# Homo sapiens Acyl-CoA dehydrogenase family member 11 (ACAD11) (entries 1 to 196 of 392)

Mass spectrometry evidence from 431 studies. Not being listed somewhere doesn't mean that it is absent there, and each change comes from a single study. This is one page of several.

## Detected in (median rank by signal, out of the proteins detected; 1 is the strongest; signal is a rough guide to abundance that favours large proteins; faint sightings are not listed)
  liver spheroids | no. 320 of 3700 (2 studies, 310 to 340)
  hepatocytes | no. 380 of 3500 (7 studies, 240 to 600)
  kidney tubules | no. 460 of 5000 (1 study)
  oocytes | no. 320 of 1900 (1 study)
  hepatocyte spheroids | no. 440 of 3200 (3 studies, 300 to 580)
  primary hepatocytes | no. 560 of 4900 (3 studies, 540 to 690)
  liver | no. 560 of 4700 (20 studies, middle half 420 to 810)
  Huh7 cells (Homo sapiens with MERS coronavirus) | no. 730 of 6900 (1 study)
  kidney cortex | no. 640 of 4600 (2 studies, 520 to 760)
  kidney tubulointerstitium | no. 860 of 6800 (1 study)
  proximal tubular epithelial cells | no. 1000 of 6400 (1 study)
  2-cell embryo | no. 1100 of 6100 (1 study)
  jejunal enterocytes | no. 1100 of 6200 (1 study)
  germinal vesicle oocytes | no. 1100 of 6000 (1 study)
  renal proximal tubular epithelial cells | no. 1300 of 7500 (1 study)
  KM12C cells | no. 1300 of 6800 (1 study)
  KM12SM cells | no. 1300 of 6700 (1 study)
  renal proximal tubular epithelial cells (Homo sapiens with BK polyomavirus) | no. 1400 of 7500 (1 study)
  kidney | no. 890 of 3100 (8 studies, middle half 560 to 1200)
  Huh7 cells (Homo sapiens with Severe acute respiratory syndrome coronavirus 2) | no. 1400 of 7600 (1 study)
  adipocytes | no. 1100 of 3700 (2 studies, 890 to 1400)
  valve interstitial cells | no. 1600 of 7600 (1 study)
  fibroblasts (Homo sapiens with Human betaherpesvirus 5) | no. 1600 of 6900 (1 study)
  MRC-5 cells | no. 1500 of 5900 (1 study)
  tubulointerstitium | no. 710 of 1300 (1 study)
  liver microtissues | no. 720 of 1300 (1 study)
  HepaRG cells | no. 970 of 2200 (3 studies, 740 to 1000)
  Huh7 cells (Homo sapiens with SARS coronavirus) | no. 1700 of 6500 (1 study)
  metastatic pancreatic ductal adenocarcinoma tumor | no. 1700 of 7000 (1 study)
  induced hepatocytes | no. 1600 of 5900 (1 study)
  SCC13 cells | no. 1400 of 4400 (1 study)
  293T cells (Homo sapiens with Severe acute respiratory syndrome coronavirus 2) | no. 1900 of 7600 (1 study)
  HT-1080 cells | no. 2000 of 8500 (2 studies, 1600 to 2400)
  ARPE-19 cells | no. 2000 of 8300 (1 study)
  293T cells | no. 1900 of 7600 (1 study)
  MRC-5 cells (Homo sapiens with Simian adenovirus Y25 with Severe acute respiratory syndrome coronavirus 2) | no. 1800 of 5900 (1 study)
  pancreatic cancer cells | no. 1800 of 5900 (2 studies, 1600 to 2000)
  prostate cancer organoids | no. 2000 of 7100 (1 study)
  kidney tubular epithelial cells | no. 2300 of 9200 (1 study)
  jejunal mucosa | no. 2000 of 6400 (1 study)
  ovarian clear cell carcinoma cells | no. 1900 of 6100 (1 study)
  GSC456 glioblastoma stem cells | no. 2100 of 7000 (1 study)
  HFFF2 cells | no. 2100 of 6700 (1 study)
  urothelial cells | no. 2200 of 7500 (1 study)
  Flp-In T-REx 293 cells | no. 2400 of 8300 (1 study)
  urothelial cells (Homo sapiens with BK polyomavirus) | no. 2300 of 7500 (1 study)
  RKO cells | no. 2100 of 6500 (4 studies, 860 to 4000)
  hepatic stellate cells | no. 2200 of 6400 (1 study)
  cultured adipocytes | no. 2100 of 6000 (1 study)
  UMRC-2 cells | no. 1300 of 2400 (1 study)
  mesenchymal stem cells | no. 2200 of 6300 (1 study)
  sperm | no. 2000 of 5000 (5 studies, 1400 to 2500)
  glioblastoma stem cells | no. 1400 of 2500 (1 study)
  adrenal gland | no. 2300 of 6900 (2 studies, 1400 to 3300)
  MIA PaCa-2 cells | no. 2200 of 6100 (8 studies, middle half 2100 to 2600)
  HFFF2 cells (Homo sapiens with Human betaherpesvirus 5) | no. 2300 of 6800 (1 study)
  heart left ventricle | no. 2400 of 6800 (2 studies, 2200 to 2500)
  myocardium | no. 2200 of 6000 (1 study)
  HFF-1 cells (Homo sapiens with Human betaherpesvirus 5) | no. 2100 of 5100 (1 study)
  coronary artery smooth muscle cells | no. 1900 of 4000 (1 study)
  dermal fibroblasts | no. 2400 of 6400 (3 studies, 1900 to 3000)
  SW620 cells | no. 2400 of 6800 (1 study)
  HEK293T cells (Homo sapiens with Severe acute respiratory syndrome coronavirus 2) | no. 2200 of 5200 (1 study)
  HEK293 Flp-In cells | no. 2800 of 8400 (1 study)
  skin fibroblasts | no. 2000 of 4300 (4 studies, 1300 to 2900)
  N/TERT-1 keratinocytes | no. 2500 of 6900 (1 study)
  iPSC-derived astrocytes (Homo sapiens with JC polyomavirus) | no. 2700 of 7600 (1 study)
  KM12 cells | no. 2300 of 5500 (2 studies, 2000 to 2600)
  foreskin fibroblasts | no. 2200 of 5100 (2 studies, 1800 to 2600)
  iPSC-derived retinal pigment epithelium | no. 2800 of 7600 (1 study)
  SK-OV-3 cells | no. 2200 of 4800 (1 study)
  Caco-2 cells | no. 2300 of 5200 (5 studies, 660 to 4400)
  A549-ACE2 cells (Homo sapiens with Severe acute respiratory syndrome-related coronavirus) | no. 2500 of 5700 (1 study)
  Huh7 cells | no. 2800 of 7400 (9 studies, middle half 2100 to 3500)
  fibroblasts | no. 2800 of 7000 (4 studies, 1700 to 3900)
  Caco-2 cells (Homo sapiens with Severe acute respiratory syndrome coronavirus 2) | no. 2500 of 5200 (3 studies, 2000 to 3300)
  left ventricle | no. 2700 of 6100 (2 studies, 2500 to 2800)
  RH36 cells | no. 2200 of 4300 (1 study)
  brown adipocytes | no. 1900 of 3100 (1 study)
  heart | no. 2300 of 4300 (2 studies, 2200 to 2400)
  iPSC-derived astrocytes | no. 2900 of 6800 (4 studies, 1900 to 3500)
  thoracic aorta | no. 2900 of 6800 (1 study)
  breast | no. 3000 of 7300 (1 study)
  HEK293 cells | no. 3000 of 7100 (27 studies, middle half 2300 to 3400)
  blastocyst | no. 2700 of 5800 (1 study)
  HEK293T cells | no. 2900 of 6200 (29 studies, middle half 2600 to 3300)
  bladder cancer cell lines | no. 2500 of 4900 (1 study)
  HEK293A cells | no. 2400 of 4400 (1 study)
  VCaP cells | no. 2900 of 6300 (2 studies, 2100 to 3700)
  HFF-1 cells | no. 3100 of 7200 (2 studies, 2600 to 3600)
  Hs 578T cells | no. 2800 of 5800 (1 study)
  diffuse intrinsic pontine glioma cells | no. 2400 of 4100 (1 study)
  HFFF-TERT fibroblasts (Homo sapiens with Human betaherpesvirus 5) | no. 3100 of 7000 (2 studies, 2900 to 3300)
  Calu-3 cells | no. 3200 of 7400 (2 studies, 3100 to 3300)
  gastric cancer cell lines | no. 3200 of 7500 (1 study)
  gingival fibroblasts (Homo sapiens with Human alphaherpesvirus 1) | no. 2700 of 5200 (1 study)
  SK-HEP-1 cells | no. 2300 of 3600 (1 study)
  midbrain organoids | no. 3000 of 6300 (1 study)
  subcutaneous adipose tissue | no. 2400 of 3900 (3 studies, 260 to 3100)
  Expi293F cells | no. 2200 of 3400 (1 study)
  limbal epithelial stem cells | no. 2500 of 4100 (1 study)
  cortical organoids | no. 2500 of 4100 (2 studies, 1600 to 3300)
  iPSC-derived endothelial cells | no. 3200 of 6700 (1 study)
  SW1463 cells | no. 3600 of 8600 (1 study)
  BT-549 cells | no. 3300 of 7200 (2 studies, 2000 to 4600)
  iPSC-derived midbrain progenitor cells | no. 3200 of 6700 (1 study)
  Calu-3 cells (Homo sapiens with Severe acute respiratory syndrome coronavirus 2) | no. 3400 of 7400 (3 studies, 3400 to 3700)
  T-REx-293 cells | no. 3700 of 8900 (1 study)
  22Rv1 cells | no. 3200 of 6700 (3 studies, 2600 to 4900)
  PSN1 cells | no. 3700 of 8900 (1 study)
  A375 cells | no. 3600 of 8100 (3 studies, 3100 to 4700)
  EA.hy926 cells | no. 3500 of 7900 (2 studies, 3300 to 3700)
  D283 Med cells | no. 3900 of 9600 (1 study)
  SUM159PT cells | no. 3300 of 6800 (2 studies, 3000 to 3600)
  Tig120 fibroblasts | no. 2300 of 3500 (1 study)
  DKFZ-BT40 cells | no. 3000 of 5600 (1 study)
  hepatic progenitor cells | no. 2400 of 3400 (1 study)
  cerebral organoids | no. 3400 of 6800 (3 studies, 2000 to 3600)
  HAP1 cells | no. 3400 of 7100 (6 studies, 1000 to 4900)
  DU145 cells | no. 3200 of 6000 (1 study)
  BE(2)-C cells | no. 3500 of 7400 (1 study)
  NCI-H660 cells | no. 4000 of 9500 (1 study)
  liver metastasis | no. 3400 of 7000 (1 study)
  RD cells | no. 3700 of 7700 (2 studies, 2400 to 4900)
  glioblastoma cells | no. 3500 of 7200 (3 studies, 3500 to 5800)
  A549 cells (Homo sapiens with Simian adenovirus Y25 with Severe acute respiratory syndrome coronavirus 2) | no. 3300 of 6400 (1 study)
  brain | no. 3100 of 5500 (2 studies, 3000 to 3200)
  left atrium | no. 3100 of 5300 (1 study)
  UM-UC-3 cells | no. 2700 of 4100 (2 studies, 2000 to 3500)
  nasal epithelium ALI culture (Homo sapiens with Severe acute respiratory syndrome coronavirus 2) | no. 2800 of 4300 (1 study)
  A549-ACE2 cells (Homo sapiens with Severe acute respiratory syndrome coronavirus 2) | no. 3300 of 6000 (2 studies, 2400 to 4300)
  HepG2 cells | no. 3700 of 7500 (12 studies, middle half 3000 to 4000)
  A549-ACE2 cells | no. 3400 of 6000 (2 studies, 2500 to 4200)
  HCT116 cells | no. 3600 of 6700 (12 studies, middle half 3300 to 4300)
  intestinal epithelial cell monolayers | no. 3200 of 5500 (1 study)
  nasal epithelium ALI culture | no. 2900 of 4300 (1 study)
  OVCAR-3 cells | no. 4100 of 8700 (2 studies, 3300 to 4800)
  prefrontal cortex | no. 4000 of 8500 (1 study)
  bone marrow mesenchymal stem cells | no. 3700 of 7100 (1 study)
  differentiated neural progenitor cells | no. 3400 of 5900 (1 study)
  A2780 cells | no. 3900 of 7600 (2 studies, 3000 to 4800)
  QBI-293 cells | no. 3700 of 7000 (1 study)
  A549 cells | no. 3800 of 7200 (11 studies, middle half 3400 to 4200)
  KYSE-270 cells | no. 4100 of 8300 (1 study)
  testis | no. 3400 of 5700 (1 study)
  fibroblasts (Homo sapiens with Murine respirovirus) | no. 3800 of 7300 (1 study)
  OE33 cells | no. 3300 of 5500 (1 study)
  A549 cells (Homo sapiens with Influenza A virus) | no. 4300 of 8800 (2 studies, 3300 to 5300)
  embryonic stem cells | no. 4100 of 8100 (4 studies, 3300 to 5000)
  SW480 cells | no. 4100 of 8000 (2 studies, 2200 to 6000)
  bile duct | no. 3100 of 4600 (1 study)
  MCF7 cells | no. 3900 of 7200 (6 studies, 2600 to 5500)
  1321N1 cells | no. 4800 of 11000 (1 study)
  osteoblasts | no. 3900 of 7100 (1 study)
  cultured cancer cells | no. 4200 of 8300 (1 study)
  choroid plexus organoids | no. 3700 of 6300 (1 study)
  colon organoids | no. 4000 of 7400 (1 study)
  induced pluripotent stem cells | no. 4100 of 7800 (7 studies, 1800 to 5000)
  SK-MEL-28 cells | no. 4900 of 11000 (1 study)
  tumor pericytes | no. 3500 of 5600 (1 study)
  OV231 cells | no. 4000 of 7200 (1 study)
  liver sinusoidal endothelial cells | no. 3900 of 6800 (1 study)
  ovarian tumor | no. 4300 of 8100 (2 studies, 3300 to 5300)
  aortic smooth muscle cells | no. 3500 of 5300 (1 study)
  pericytes | no. 3900 of 6500 (1 study)
  iPSC-derived dopaminergic neurons | no. 4500 of 8800 (1 study)
  OVCAR-8 cells | no. 3900 of 6300 (2 studies, 3400 to 4300)
  right atrium | no. 3600 of 5300 (1 study)
  cultured breast cell line | no. 4100 of 6900 (1 study)
  SKOV3-IP1 cells | no. 3900 of 6300 (1 study)
  Flp-In 293 cells | no. 4300 of 7700 (1 study)
  Panc-1 cells | no. 4200 of 7100 (4 studies, 2500 to 4800)
  placenta barrier model | no. 4100 of 7000 (1 study)
  BJ-5ta cells | no. 4000 of 6400 (1 study)
  articular chondrocytes | no. 4200 of 7200 (1 study)
  jejunal enteroids | no. 4100 of 6700 (1 study)
  IGROV1 cells | no. 3600 of 5200 (1 study)
  enteroids | no. 4000 of 6300 (1 study)
  DKFZ-BT66 cells | no. 3800 of 5700 (1 study)
  interventricular septum | no. 3700 of 5400 (1 study)
  glioma stem cells | no. 4700 of 8500 (2 studies, 3600 to 5800)
  iPSC-derived neural cells | no. 4600 of 8300 (1 study)
  SH-SY5Y cells | no. 4700 of 8600 (6 studies, 4400 to 5200)
  LNCaP cells | no. 4100 of 6400 (4 studies, 3100 to 5900)
  cancer cell lines | no. 4400 of 7300 (1 study)
  pancreatic islets | no. 4300 of 6900 (1 study)
  KM12L4a cells | no. 3900 of 5600 (1 study)
  pericytes (Homo sapiens with Severe acute respiratory syndrome coronavirus 2) | no. 4200 of 6500 (1 study)
  embryoid bodies | no. 4500 of 7200 (1 study)
  A431 cells | no. 4700 of 8000 (2 studies, 4100 to 5300)
  pericytes (Homo sapiens with Human immunodeficiency virus 1 with Severe acute respiratory syndrome coronavirus 2) | no. 4300 of 6500 (1 study)
  umbilical vein endothelial cells | no. 4300 of 6500 (1 study)
  SNU-423 cells | no. 4400 of 6600 (1 study)
  MFM223 and MDA-MB-231 cells | no. 4500 of 6900 (1 study)
  iPSC-derived cardiac cells | no. 4500 of 6800 (1 study)
  TT cells | no. 5000 of 8100 (1 study)